**LIN7C – Protein lin-7 homolog, Macaca fascicularis**

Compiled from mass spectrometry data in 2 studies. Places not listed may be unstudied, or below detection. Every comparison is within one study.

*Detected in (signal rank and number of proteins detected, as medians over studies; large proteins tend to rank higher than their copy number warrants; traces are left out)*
• spinal cord	no. 1500 of 5200 (1 study)
• cerebral cortex	no. 1900 of 5300 (1 study)

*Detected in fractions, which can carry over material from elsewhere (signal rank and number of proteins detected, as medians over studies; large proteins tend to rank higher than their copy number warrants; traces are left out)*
• cerebral cortex, synaptosomes	no. 670 of 7900 (1 study)